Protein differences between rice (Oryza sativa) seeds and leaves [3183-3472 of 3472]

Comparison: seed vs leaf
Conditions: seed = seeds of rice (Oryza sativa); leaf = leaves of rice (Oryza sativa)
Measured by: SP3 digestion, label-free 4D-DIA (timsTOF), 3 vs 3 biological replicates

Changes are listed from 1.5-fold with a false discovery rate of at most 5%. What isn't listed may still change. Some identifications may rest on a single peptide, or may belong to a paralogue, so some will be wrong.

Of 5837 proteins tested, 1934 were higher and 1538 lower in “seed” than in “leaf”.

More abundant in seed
Os01g0323000 – Os01g0323000 protein; 1.7-fold, 3/3 agree, q=6e-05
SG12 – Large ribosomal subunit protein uL16y; 1.7-fold, 3/3 agree, q=0.0001
OsJ_12761 – Protein kinase domain-containing protein; 1.7-fold, 3/3 agree, q=0.001
Os01g0271500 – NEDD8-activating enzyme E1 catalytic subunit; 1.7-fold, 3/3 agree, q=0.0009
Os01g0276200 – Os01g0276200 protein; 1.7-fold, 3/3 agree, q=4e-05
Os03g0709000 – Os03g0709000 protein; 1.7-fold, 3/3 agree, q=0.005
Os02g0220600 – Elongation factor 1-gamma 1; 1.7-fold, 3/3 agree, q=3e-06
Os03g0694900 – valine--tRNA ligase; 1.7-fold, 3/3 agree, q=8e-06
PRXIIC – Peroxiredoxin-2C; 1.7-fold, 3/3 agree, q=1e-05
OsJ_19875 – 1,3-beta-glucan synthase; 1.7-fold, 3/3 agree, q=5e-05
OsJ_26549 – glucose-6-phosphate 1-epimerase; 1.7-fold, 3/3 agree, q=9e-05
OsJ_01342 – Peptidyl-prolyl cis-trans isomerase; 1.7-fold, 3/3 agree, q=7e-05
OsJ_09704 – Uncharacterized protein; 1.7-fold, 3/3 agree, q=0.008
Os04g0671700 – Os04g0671700 protein; 1.7-fold, 3/3 agree, q=2e-05
Os08g0127700 – Pre-mRNA-splicing factor SLU7; 1.7-fold, 2/2 agree, q=0.04
Os04g0470300 – OSJNBa0089K21.3 protein; 1.7-fold, 3/3 agree, q=0.01
Os12g0145500 – peptidylprolyl isomerase; 1.7-fold, 3/3 agree, q=0.01
OsJ_31442 – phenylalanine--tRNA ligase; 1.7-fold, 3/3 agree, q=6e-06
Os03g0336500 – Os03g0336500 protein; 1.7-fold, 3/3 agree, q=0.02
Os12g0607100 – protein-synthesizing GTPase; 1.7-fold, 3/3 agree, q=3e-06
OsJ_26619 – Uncharacterized protein; 1.7-fold, 3/3 agree, q=0.03
OsJ_04873 – Uncharacterized protein; 1.7-fold, 3/3 agree, q=0.007
G1L9 – Protein G1-like9; 1.6-fold, 3/3 agree, q=0.002
Os03g0841700 – Prohibitin; 1.6-fold, 3/3 agree, q=7e-05
GAPC1 – Glyceraldehyde-3-phosphate dehydrogenase 1, cytosolic; 1.6-fold, 3/3 agree, q=1e-05
OJ1641_C04.124-1 – Eukaryotic translation initiation factor 3 subunit E; 1.6-fold, 3/3 agree, q=0.0002
Os08g0120500 – MA3 domain-containing protein; 1.6-fold, 3/3 agree, q=3e-06
Os06g0714100 – NADH dehydrogenase [ubiquinone] 1 beta subcomplex subunit 9; 1.6-fold, 3/3 agree, q=0.0001
Os04g0502800 – Os04g0502800 protein; 1.6-fold, 2/2 agree, q=0.007
Os10g0493600 – Alpha-galactosidase; 1.6-fold, 3/3 agree, q=1e-05
Os08g0556200 – 7,8-dihydroneopterin aldolase; 1.6-fold, 3/3 agree, q=0.005
Os02g0276400 – Os02g0276400 protein; 1.6-fold, 3/3 agree, q=0.0003
OJ1773_H01.101 – Guanine nucleotide-exchange protein GEP2; 1.6-fold, 3/3 agree, q=0.007
Os02g0732200 – RING-type E3 ubiquitin transferase; 1.6-fold, 3/3 agree, q=3e-06
Os04g0574600 – Os04g0574600 protein; 1.6-fold, 3/3 agree, q=0.02
LOC_Os10g38080 – Os10g0524600 protein; 1.6-fold, 3/3 agree, q=0.008
OsJ_19908 – Syntaxin of plants 41; 1.6-fold, 3/3 agree, q=0.003
CHI – Chalcone--flavanone isomerase; 1.6-fold, 3/3 agree, q=3e-06
Os05g0486700 – 60S ribosomal protein L24; 1.6-fold, 3/3 agree, q=0.03
Os01g0227300 – Os01g0227300 protein; 1.6-fold, 3/3 agree, q=4e-06
Os05g0470800 – Os05g0470800 protein; 1.6-fold, 3/3 agree, q=7e-05
OsJ_04600 – GYF domain-containing protein; 1.6-fold, 3/3 agree, q=3e-05
Os05g0209100 – alpha-1,2-Mannosidase; 1.6-fold, 3/3 agree, q=0.0004
Os03g0750700 – Os03g0750700 protein; 1.6-fold, 3/3 agree, q=0.0002
Os02g0167700 – Os02g0167700 protein; 1.6-fold, 3/3 agree, q=3e-06
UGLYAH – Probable (S)-ureidoglycine aminohydrolase; 1.6-fold, 3/3 agree, q=6e-05
Os08g0558600 – Os08g0558600 protein; 1.6-fold, 3/3 agree, q=0.0001
SDH6 – Succinate dehydrogenase subunit 6, mitochondrial; 1.6-fold, 3/3 agree, q=0.0009
Os03g0755000 – non-specific serine/threonine protein kinase; 1.6-fold, 3/3 agree, q=0.002
Os03g0655700 – 3-isopropylmalate dehydrogenase; 1.6-fold, 3/3 agree, q=9e-05
Os05g0255600 – ATP-binding protein; 1.6-fold, 3/3 agree, q=0.004
Os10g0365300 – Glutathione S-transferase; 1.6-fold, 3/3 agree, q=0.0005
ROMT-17 – Tricin synthase 2; 1.6-fold, 3/3 agree, q=1e-05
Os01g0708600 – Trafficking protein particle complex subunit; 1.6-fold, 3/3 agree, q=0.006
Os12g0192500 – Probable thiamine biosynthetic bifunctional enzyme, chloroplastic; 1.6-fold, 3/3 agree, q=0.002
Os01g0706000 – Os01g0706000 protein; 1.6-fold, 3/3 agree, q=0.02
Os04g0556300 – Glutathione peroxidase; 1.6-fold, 3/3 agree, q=7e-05
OsJ_14503 – Uncharacterized protein; 1.6-fold, 3/3 agree, q=0.002
Os05g0392700 – Os05g0392700 protein; 1.6-fold, 3/3 agree, q=0.0002
THF1 – Protein THYLAKOID FORMATION1, chloroplastic; 1.6-fold, 3/3 agree, q=0.04
Os01g0875500 – Beta-galactosidase 3; 1.6-fold, 3/3 agree, q=0.004
Os02g0755400 – Os02g0755400 protein; 1.6-fold, 2/2 agree, q=0.003
B1250G12.14 – HUPF2; 1.6-fold, 3/3 agree, q=0.0008
OsJ_25614 – Hydroxyproline-rich glycoprotein family protein; 1.6-fold, 3/3 agree, q=0.004
Os02g0799300 – Os02g0799300 protein; 1.6-fold, 3/3 agree, q=0.001
P0637D03.44-1 – Glycine cleavage system H protein; 1.6-fold, 3/3 agree, q=0.03
OsJ_31672 – Uncharacterized protein; 1.6-fold, 3/3 agree, q=0.0008
P0681F05.133 – 1-acyl-sn-glycerol-3-phosphate acyltransferase; 1.6-fold, 3/3 agree, q=0.001
PEX11-3 – Peroxisomal membrane protein 11-3; 1.6-fold, 3/3 agree, q=0.0006
Os10g0516400 – Os10g0516400 protein; 1.6-fold, 3/3 agree, q=0.003
Os06g0548000 – Aspartate aminotransferase; 1.6-fold, 3/3 agree, q=0.002
OsJ_18710 – Uncharacterized protein; 1.6-fold, 3/3 agree, q=0.0004
Os04g0118900 – OSJNBa0020P07.8 protein; 1.6-fold, 3/3 agree, q=0.0003
Os11g0586900 – Os11g0586900 protein; 1.6-fold, 3/3 agree, q=3e-05
RF2a – Transcription factor RF2a; 1.6-fold, 3/3 agree, q=0.005
OSJNBb0015I11.23 – Os10g0542200 protein; 1.6-fold, 3/3 agree, q=0.0002
Os11g0673100 – Os11g0673100 protein; 1.6-fold, 3/3 agree, q=0.001
Os12g0456200 – Os12g0456200 protein; 1.6-fold, 3/3 agree, q=0.008
OsJ_31650 – Uncharacterized protein; 1.6-fold, 3/3 agree, q=0.008
Os03g0226700 – Os03g0226700 protein; 1.6-fold, 3/3 agree, q=0.001
Os09g0498800 – O-fucosyltransferase family protein; 1.6-fold, 3/3 agree, q=0.002
APY2 – Probable apyrase 2; 1.6-fold, 3/3 agree, q=2e-05
OsJ_06971 – SAM domain-containing protein; 1.6-fold, 3/3 agree, q=2e-05
OsJ_31893 – Exportin-1/Importin-beta-like domain-containing protein; 1.6-fold, 3/3 agree, q=0.001
B1377B10.21 – Calcium load-activated calcium channel; 1.6-fold, 3/3 agree, q=0.003
Os05g0341600 – Ras-related protein Rab-21; 1.6-fold, 3/3 agree, q=0.008
OsJ_05461 – Thioredoxin domain-containing protein; 1.6-fold, 3/3 agree, q=0.002
OSJNBa0042I09.10 – E3 ubiquitin-protein ligase RNF170; 1.6-fold, 3/3 agree, q=0.0009
Os10g0346200 – Os10g0346200 protein; 1.6-fold, 3/3 agree, q=0.0001
OsJ_06647 – Prefoldin subunit 1; 1.6-fold, 3/3 agree, q=0.0007
FAHD2 – Oxaloacetate tautomerase FAHD2, mitochondrial; 1.6-fold, 3/3 agree, q=7e-05
IPK2 – Inositol polyphosphate multikinase IPK2; 1.6-fold, 3/3 agree, q=4e-05
CLPB3 – Chaperone protein ClpB3, mitochondrial; 1.6-fold, 3/3 agree, q=0.0006
OsJ_19812 – Single-stranded DNA binding protein Ssb-like OB fold domain-containing protein; 1.6-fold, 3/3 agree, q=0.0006
OsJ_22145 – isoleucine--tRNA ligase; 1.6-fold, 3/3 agree, q=7e-06
OsJ_23692 – CMP/dCMP-type deaminase domain-containing protein; 1.6-fold, 3/3 agree, q=0.007
Os12g0225200 – Os12g0225200 protein; 1.6-fold, 3/3 agree, q=0.0003
OsJ_35341 – Peptidase S59 domain-containing protein; 1.6-fold, 3/3 agree, q=0.0007
OsJ_16963 – Legume lectin domain-containing protein; 1.6-fold, 2/2 agree, q=0.004
Os03g0143400 – Os03g0143400 protein; 1.6-fold, 3/3 agree, q=4e-05
Os06g0164100 – Serine/threonine-protein phosphatase; 1.6-fold, 3/3 agree, q=0.02
Os03g40310 – Peptidyl-prolyl cis-trans isomerase; 1.6-fold, 3/3 agree, q=0.01
Os03g0787300 – DnaJ like protein; 1.6-fold, 3/3 agree, q=3e-05
OsJ_06342 – mRNA decay factor PAT1 domain-containing protein; 1.6-fold, 3/3 agree, q=0.01
OJ1754_E06.16 – Ethylene-responsive small GTP-binding protein; 1.6-fold, 3/3 agree, q=0.0004
OsJ_25933 – 60S acidic ribosomal protein P0; 1.6-fold, 3/3 agree, q=0.03
AGO2 – Protein argonaute 2; 1.6-fold, 3/3 agree, q=0.007
Os04g0650800 – D-3-phosphoglycerate dehydrogenase; 1.6-fold, 3/3 agree, q=8e-06
Os03g0850800 – Os03g0850800 protein; 1.6-fold, 3/3 agree, q=4e-05
OsJ_10170 – NB-ARC domain-containing protein; 1.6-fold, 3/3 agree, q=0.004
OsJ_01236 – Rab proteins geranylgeranyltransferase component; 1.6-fold, 3/3 agree, q=0.0002
Os01g0231700 – Acidic ribosomal protein P3a; 1.6-fold, 3/3 agree, q=0.004
P0505D12.9-1 – Uricase; 1.6-fold, 3/3 agree, q=2e-05
OsJ_34598 – Dirigent protein; 1.6-fold, 3/3 agree, q=0.01
Os01g0862300 – Os01g0862300 protein; 1.6-fold, 3/3 agree, q=3e-05
Os04g0524400 – Os04g0524400 protein; 1.6-fold, 3/3 agree, q=0.001
SPL6 – Squamosa promoter-binding-like protein 6; 1.6-fold, 3/3 agree, q=0.003
PDRP1 – Probable pyruvate, phosphate dikinase regulatory protein, chloroplastic; 1.6-fold, 3/3 agree, q=0.002
Os05g0593800 – non-specific serine/threonine protein kinase; 1.6-fold, 3/3 agree, q=0.009
OsJ_25073 – Small nuclear ribonucleoprotein G; 1.6-fold, 3/3 agree, q=0.02
UGE-3 – UDP-glucose 4-epimerase 3; 1.6-fold, 3/3 agree, q=0.0006
Os02g0227200 – Early nodulin; 1.6-fold, 3/3 agree, q=0.02
OsJ_34095 – No exine formation 1; 1.6-fold, 3/3 agree, q=0.003
Os05g0435700 – 3-hydroxyacyl-[acyl-carrier-protein] dehydratase; 1.6-fold, 3/3 agree, q=0.0002
OsJ_17132 – Cullin family profile domain-containing protein; 1.6-fold, 3/3 agree, q=8e-06
OsJ_01978 – J domain-containing protein; 1.6-fold, 3/3 agree, q=0.004
Os03g0198400 – serine--tRNA ligase; 1.6-fold, 3/3 agree, q=2e-05
Os12g0632700 – Malate dehydrogenase, glyoxysomal; 1.6-fold, 3/3 agree, q=9e-06
Os05g0160100 – Os05g0160100 protein; 1.6-fold, 3/3 agree, q=0.002
OsJ_02298 – EF-hand domain-containing protein; 1.6-fold, 3/3 agree, q=0.0006
Os03g0406200 – Elongation factor 1-delta 2; 1.6-fold, 3/3 agree, q=4e-05
Os02g0592200 – Os02g0592200 protein; 1.6-fold, 3/3 agree, q=0.01
OJ1008_F08.16 – RanBPM-like; 1.6-fold, 3/3 agree, q=0.0003
nad2 – NADH dehydrogenase subunit 2; 1.5-fold, 3/3 agree, q=0.0009
OsJ_16397 – OSJNBa0033G05.21 protein; 1.5-fold, 3/3 agree, q=0.0004
Os05g0592600 – Eukaryotic translation initiation factor 5B; 1.5-fold, 3/3 agree, q=3e-05
OsJ_14693 – Uncharacterized protein; 1.5-fold, 3/3 agree, q=0.002
OsJ_24300 – PCI domain-containing protein; 1.5-fold, 3/3 agree, q=0.001
Os01g0511200 – Os01g0511200 protein; 1.5-fold, 3/3 agree, q=0.03
OJ1714_H10.127 – GPI-anchored protein-like; 1.5-fold, 3/3 agree, q=4e-05
Os07g0435100 – 26S proteasome regulatory particle non-ATPase subunit12; 1.5-fold, 3/3 agree, q=1e-05
OsJ_26502 – W2 domain-containing protein; 1.5-fold, 3/3 agree, q=0.0001
Os06g0731800 – Clathrin light chain 2; 1.5-fold, 3/3 agree, q=0.05
P0583G08.19-1 – non-specific serine/threonine protein kinase; 1.5-fold, 2/2 agree, q=0.04
Os09g0249700 – Os09g0249700 protein; 1.5-fold, 3/3 agree, q=1e-05
Os08g0107100 – Os08g0107100 protein; 1.5-fold, 3/3 agree, q=0.003
Os06g0593100 – Os06g0593100 protein; 1.5-fold, 3/3 agree, q=0.05
Os06g0704400 – Os06g0704400 protein; 1.5-fold, 3/3 agree, q=0.04
Os01g0868200 – S-acyltransferase; 1.5-fold, 3/3 agree, q=0.005
A0A0R7VIM3 – Cysteine proteinase inhibitor; 1.5-fold, 3/3 agree, q=0.003
Os09g0465600 – Glucose-6-phosphate isomerase; 1.5-fold, 3/3 agree, q=6e-06
OSJNBb0033N16.4 – Receptor kinase; 1.5-fold, 3/3 agree, q=0.0004
RPS20 – Small ribosomal subunit protein uS10; 1.5-fold, 3/3 agree, q=0.002
GK1 – Guanylate kinase 1; 1.5-fold, 3/3 agree, q=0.0006
OsJ_16326 – MICOS complex subunit MIC60; 1.5-fold, 3/3 agree, q=0.0002
OSJNBa0010D22.28 – Inositol-1-monophosphatase; 1.5-fold, 3/3 agree, q=0.0003
P0524G08.115 – Os07g0641600 protein; 1.5-fold, 3/3 agree, q=0.02
Os07g0544800 – Oxygen-evolving enhancer protein 3, chloroplastic; 1.5-fold, 3/3 agree, q=0.003
P0418E08.117 – Os07g0241800 protein; 1.5-fold, 3/3 agree, q=0.006
Os01g0833800 – Os01g0833800 protein; 1.5-fold, 3/3 agree, q=0.006
Os02g0103700 – Os02g0103700 protein; 1.5-fold, 3/3 agree, q=4e-05
OsJ_25118 – VWFA domain-containing protein; 1.5-fold, 3/3 agree, q=0.0009
P0046D03.138 – Prohibitin; 1.5-fold, 3/3 agree, q=4e-05
Os04g0643000 – Os04g0643000 protein; 1.5-fold, 3/3 agree, q=0.007
Os09g0284400 – GrpE protein homolog; 1.5-fold, 3/3 agree, q=0.006
CSLH1 – Cellulose synthase-like protein H1; 1.5-fold, 3/3 agree, q=0.001
Os02g0478600 – Small ribosomal subunit protein uS8c; 1.5-fold, 3/3 agree, q=7e-06
Os07g0608100 – Os07g0608100 protein; 1.5-fold, 3/3 agree, q=0.02
Os02g0120900 – Os02g0120900 protein; 1.5-fold, 3/3 agree, q=7e-05
ABP1 – Auxin-binding protein; 1.5-fold, 3/3 agree, q=0.009
Os02g0161200 – Zinc finger CCCH domain-containing protein 13; 1.5-fold, 3/3 agree, q=0.0006
GPA3 – Protein GLUTELIN PRECURSOR ACCUMULATION 3; 1.5-fold, 3/3 agree, q=0.0002
OJ1150_E04.123 – Os07g0687500 protein; 1.5-fold, 3/3 agree, q=0.02
Os05g0104800 – Eukaryotic translation initiation factor 3 subunit F; 1.5-fold, 3/3 agree, q=2e-05
Os07g0191000 – histidinol-phosphatase; 1.5-fold, 3/3 agree, q=2e-05
HMA2 – Cadmium/zinc-transporting ATPase HMA2; 1.5-fold, 3/3 agree, q=0.008
Os03g0305500 – Os03g0305500 protein; 1.5-fold, 3/3 agree, q=4e-05
Os01g0269700 – Os01g0269700 protein; 1.5-fold, 3/3 agree, q=0.001
OSJNBa0010D22.27 – DNA helicase; 1.5-fold, 3/3 agree, q=0.0004
Os08g0135900 – Tryptophan synthase; 1.5-fold, 3/3 agree, q=0.002
DHAR1 – Probable glutathione S-transferase DHAR1, cytosolic; 1.5-fold, 3/3 agree, q=2e-05
OsJ_12537 – Protein SPIRRIG; 1.5-fold, 3/3 agree, q=0.003
DAPF – Diaminopimelate epimerase, chloroplastic; 1.5-fold, 3/3 agree, q=0.0001
DAD1 – Dolichyl-diphosphooligosaccharide--protein glycosyltransferase subunit DAD1; 1.5-fold, 3/3 agree, q=0.0007
Os08g0398700 – Aminopeptidase M1-B; 1.5-fold, 3/3 agree, q=1e-05
OsJ_35568 – Glutathione transferase; 1.5-fold, 3/3 agree, q=0.03
Os02g0313700 – Os02g0313700 protein; 1.5-fold, 3/3 agree, q=0.01

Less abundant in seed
Os01g0253300 – Importin subunit alpha-1a; 1.6-fold, 3/3 agree, q=7e-05
Os03g0253500 – Os03g0253500 protein; 1.6-fold, 2/2 agree, q=0.04
Os06g0115100 – Os06g0115100 protein; 1.6-fold, 3/3 agree, q=0.01
Os02g0117100 – Os02g0117100 protein; 1.6-fold, 3/3 agree, q=0.01
OsJ_19022 – Proteasome subunit alpha type; 1.6-fold, 3/3 agree, q=3e-05
HAK7 – Potassium transporter 7; 1.6-fold, 3/3 agree, q=0.001
Os01g0685800 – ATP synthase subunit beta; 1.6-fold, 3/3 agree, q=3e-05
LOC_Os11g07500 – HUA enhancer 2; 1.6-fold, 3/3 agree, q=0.002
Os01g0210500 – Heme binding protein 2; 1.6-fold, 3/3 agree, q=2e-05
Os01g0108200 – Prolyl endopeptidase; 1.6-fold, 3/3 agree, q=0.0002
Os03g0322500 – Os03g0322500 protein; 1.6-fold, 3/3 agree, q=0.0002
P0479H10.6-1 – CTR1-like kinase kinase kinase; 1.6-fold, 3/3 agree, q=0.004
Os04g0223000 – Os04g0223000 protein; 1.6-fold, 3/3 agree, q=0.03
Os12g0502500 – Os12g0502500 protein; 1.6-fold, 3/3 agree, q=0.001
OSJNBb0006N15.11 – 3-oxoacyl-[acyl-carrier-protein] reductase; 1.6-fold, 3/3 agree, q=0.0002
Os12g0129400 – Os12g0129400 protein; 1.6-fold, 3/3 agree, q=0.01
LOC_Os11g16410 – At3g03330/T21P5_25; 1.6-fold, 3/3 agree, q=0.0002
Os05g0509700 – Os05g0509700 protein; 1.6-fold, 3/3 agree, q=0.005
Os05g0595400 – Nucleoside diphosphate kinase; 1.6-fold, 3/3 agree, q=6e-05
OSJNBa0042I09.24 – Nicotinate phosphoribosyltransferase; 1.6-fold, 3/3 agree, q=0.001
OsJ_20234 – AB hydrolase-1 domain-containing protein; 1.6-fold, 3/3 agree, q=9e-05
Os10g0470900 – Os10g0470900 protein; 1.6-fold, 3/3 agree, q=0.0002
OsJ_14236 – Peptidase C1A papain C-terminal domain-containing protein; 1.6-fold, 3/3 agree, q=0.0006
PLD1 – Phospholipase D alpha 1; 1.6-fold, 3/3 agree, q=1e-05
Os02g0813300 – F-box family protein-like; 1.6-fold, 3/3 agree, q=0.003
OsJ_27364 – 3-oxoacyl-[acyl-carrier-protein] synthase; 1.6-fold, 3/3 agree, q=0.003
OsJ_09153 – Uncharacterized protein; 1.6-fold, 3/3 agree, q=0.007
Os05g0182500 – Os05g0182500 protein; 1.6-fold, 3/3 agree, q=0.001
OsJ_20598 – PPIase cyclophilin-type domain-containing protein; 1.6-fold, 3/3 agree, q=9e-05
P0492E07.115 – CLB1 protein (Calcium-dependent lipid binding) protein; 1.6-fold, 3/3 agree, q=0.0001
Os09g0401600 – Os09g0401600 protein; 1.6-fold, 3/3 agree, q=0.005
Os06g0129400 – SPX domain-containing membrane protein Os06g0129400; 1.6-fold, 2/2 agree, q=0.006
Os09g0284200 – Serine/threonine-protein phosphatase; 1.6-fold, 3/3 agree, q=0.004
Os06g0604500 – Os06g0604500 protein; 1.6-fold, 3/3 agree, q=0.006
Os06g0151300 – Trafficking protein particle complex subunit; 1.6-fold, 3/3 agree, q=0.004
OSJNBb0027B08.31 – Hydrolase; 1.6-fold, 3/3 agree, q=0.006
OJ1457_D07.109-1 – Type 1 RNA helicase; 1.6-fold, 3/3 agree, q=7e-05
ME6 – NADP-dependent malic enzyme, chloroplastic; 1.6-fold, 3/3 agree, q=4e-05
SUS1 – Sucrose synthase 1; 1.6-fold, 3/3 agree, q=6e-06
Os07g0680300 – Os07g0680300 protein; 1.6-fold, 3/3 agree, q=0.002
Os03g0305100 – 4-coumarate--CoA ligase; 1.6-fold, 3/3 agree, q=4e-05
OsJ_32168 – Uncharacterized protein; 1.5-fold, 2/2 agree, q=0.002
Os05g0579000 – Os05g0579000 protein; 1.5-fold, 3/3 agree, q=0.005
Os10g0579600 – Os10g0579600 protein; 1.5-fold, 3/3 agree, q=0.005
Os08g0547100 – Probable 6-phosphogluconolactonase 3, chloroplastic; 1.5-fold, 3/3 agree, q=9e-05
Os05g0346500 – mannosyl-glycoprotein endo-beta-N-acetylglucosaminidase; 1.5-fold, 3/3 agree, q=0.002
Os06g0699500 – L-dopachrome isomerase; 1.5-fold, 3/3 agree, q=0.007
OsJ_35559 – AP complex subunit sigma; 1.5-fold, 3/3 agree, q=0.0002
BAS1 – 2-Cys peroxiredoxin BAS1, chloroplastic; 1.5-fold, 3/3 agree, q=3e-05
Os09g0471900 – Os09g0471900 protein; 1.5-fold, 3/3 agree, q=0.0006
Os06g0618100 – Zinc finger CCCH domain-containing protein 44; 1.5-fold, 3/3 agree, q=0.005
TIC62 – Protein TIC 62, chloroplastic; 1.5-fold, 3/3 agree, q=0.04
Os03g0715500 – Os03g0715500 protein; 1.5-fold, 3/3 agree, q=0.002
BGLU8 – Beta-glucosidase 8; 1.5-fold, 3/3 agree, q=5e-05
Os07g0227800 – Os07g0227800 protein; 1.5-fold, 3/3 agree, q=0.002
Os05g0204900 – protein-serine/threonine phosphatase; 1.5-fold, 3/3 agree, q=2e-05
P0450E05.15-1 – Os09g0514100 protein; 1.5-fold, 3/3 agree, q=0.02
VDAC2 – Mitochondrial outer membrane protein porin 2; 1.5-fold, 3/3 agree, q=4e-05
Os01g0661400 – Ribosomal RNA-processing protein 40; 1.5-fold, 3/3 agree, q=0.03
OsJ_03516 – phosphoenolpyruvate carboxylase; 1.5-fold, 3/3 agree, q=0.001
OSJNBb0034B12.13 – Reticulon-like protein; 1.5-fold, 3/3 agree, q=0.003
Os05g0559900 – Os05g0559900 protein; 1.5-fold, 3/3 agree, q=0.0004
Os09g0424600 – Nucleotidase-like protein; 1.5-fold, 3/3 agree, q=0.0004
OsJ_03216 – Uncharacterized protein; 1.5-fold, 3/3 agree, q=0.0002
Os02g0715200 – NAD(P)-dependent cholesterol dehydrogenase; 1.5-fold, 3/3 agree, q=0.008
Os01g0839700 – E2 ubiquitin-conjugating enzyme; 1.5-fold, 3/3 agree, q=0.001
Os04g0620700 – Nucleolin 2; 1.5-fold, 3/3 agree, q=0.0007
Os09g0462200 – Os09g0462200 protein; 1.5-fold, 3/3 agree, q=0.001
B1377B10.13 – Glutamate decarboxylase; 1.5-fold, 3/3 agree, q=9e-05
Os07g0202900 – Small ribosomal subunit protein mS29; 1.5-fold, 3/3 agree, q=0.01
Os01g0753100 – NOGO-interacting mitochondrial protein; 1.5-fold, 3/3 agree, q=0.0001
Os03g0670100 – Os03g0670100 protein; 1.5-fold, 3/3 agree, q=0.02
Os08g0359500 – Uncharacterized protein Os08g0359500; 1.5-fold, 3/3 agree, q=0.01
Os05g0465100 – Os05g0465100 protein; 1.5-fold, 3/3 agree, q=0.02
Os01g0752700 – Os01g0752700 protein; 1.5-fold, 2/2 agree, q=0.01
OsJ_37035 – Structural maintenance of chromosomes protein; 1.5-fold, 3/3 agree, q=0.007
Os03g0355600 – Beta-adaptin-like protein; 1.5-fold, 3/3 agree, q=0.0002
Os07g0503500 – Glycosyltransferase; 1.5-fold, 3/3 agree, q=0.006
Os03g0695700 – Os03g0695700 protein; 1.5-fold, 3/3 agree, q=0.01
Os03g0803000 – Os03g0803000 protein; 1.5-fold, 3/3 agree, q=0.001
psbF – Cytochrome b559 subunit beta; 1.5-fold, 3/3 agree, q=0.05
OJ1679_B08.8-1 – aspartate--tRNA ligase; 1.5-fold, 3/3 agree, q=2e-05
Os06g0167100 – AP-1 complex subunit gamma; 1.5-fold, 3/3 agree, q=0.0001
Os03g0448600 – Mitotic checkpoint protein; 1.5-fold, 3/3 agree, q=0.002
rps2 – Ribosomal protein S2; 1.5-fold, 3/3 agree, q=0.001
Os07g0264100 – Os07g0264100 protein; 1.5-fold, 3/3 agree, q=0.0006
Os03g0786900 – Os03g0786900 protein; 1.5-fold, 3/3 agree, q=0.0008
Os02g0320300 – Chalcone-flavonone isomerase family protein; 1.5-fold, 2/2 agree, q=0.01
Os09g0515100 – Bromodomain protein 103-like; 1.5-fold, 3/3 agree, q=0.01
Os06g0647400 – Os06g0647400 protein; 1.5-fold, 2/2 agree, q=0.002
Os01g0614500 – Os01g0614500 protein; 1.5-fold, 3/3 agree, q=0.0002
OJ1111_B11.8 – Phospholipase; 1.5-fold, 3/3 agree, q=0.02
OsJ_27311 – Uncharacterized protein; 1.5-fold, 2/2 agree, q=0.006
Os04g0379300 – OSJNBa0083D01.21 protein; 1.5-fold, 3/3 agree, q=0.007
OsJ_16094 – Uncharacterized protein; 1.5-fold, 3/3 agree, q=0.004
Os06g0606900 – Os06g0606900 protein; 1.5-fold, 3/3 agree, q=0.01
P0501G08.38-1 – WD-40 repeat protein-like; 1.5-fold, 3/3 agree, q=0.0003
Os02g0677700 – Zinc finger CCCH domain-containing protein 17; 1.5-fold, 3/3 agree, q=0.01
Os02g0521300 – Copine III; 1.5-fold, 3/3 agree, q=0.0002
Os12g0563500 – Os12g0563500 protein; 1.5-fold, 3/3 agree, q=0.03
Os06g0115200 – Os06g0115200 protein; 1.5-fold, 3/3 agree, q=0.0005
OsJ_00315 – Uncharacterized protein; 1.5-fold, 3/3 agree, q=0.0006
TUBA – Tubulin alpha-2 chain; 1.5-fold, 3/3 agree, q=8e-06